Methanococcus maripaludis ilvN, Acetohydroxyacid synthase small subunit

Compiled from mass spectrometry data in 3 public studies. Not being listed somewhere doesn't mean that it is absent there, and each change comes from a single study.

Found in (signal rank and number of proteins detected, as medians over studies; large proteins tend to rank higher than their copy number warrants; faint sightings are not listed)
- cultured cells (Methanococcus maripaludis with Desulfovibrio vulgaris) — #480 of 3000 (1 study)
- cultured cells — #440 of 730 (3 studies, 230 to 490)

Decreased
- HR2 coculture sample 300 vs ancestral coculture — syntrophic coculture of Methanococcus maripaludis and Desulfovibrio vulgaris — 1.5-fold (n=5)
- HR2 coculture sample 1000 vs ancestral coculture — syntrophic coculture of Methanococcus maripaludis and Desulfovibrio vulgaris — 2.3-fold (n=5)